Mus musculus V-set and immunoglobulin domain containing 4 (Vsig4)

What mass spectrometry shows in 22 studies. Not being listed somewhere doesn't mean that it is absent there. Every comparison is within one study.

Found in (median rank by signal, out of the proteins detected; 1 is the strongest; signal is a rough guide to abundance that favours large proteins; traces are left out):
- peritoneal macrophages | #510 of 6800 (1 study)
- peritoneal mast cells | #1300 of 4700 (1 study)
- peritoneal exudate cells | #1500 of 4700 (1 study)
- liver | #3200 of 6500 (15 studies, middle half 2900 to 3800)
- CD8+ T cells | #3600 of 7700 (1 study)
- right atrium | #3500 of 5500 (1 study)
- liver sinusoidal endothelial cells | #4100 of 6500 (1 study)
- cultured microglia | #4800 of 7000 (1 study)

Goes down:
- IMT vs vehicle, both on a chow diet — ultrapure mitochondria isolated from liver of adult male C57BL/6N mice on a chow diet — 5.2x (n=3)
- hepatocyte Tsc1 knockout with RagA GTP vs wild type — livers of adult female mice after 24 h fasting — 1.3x (n=4)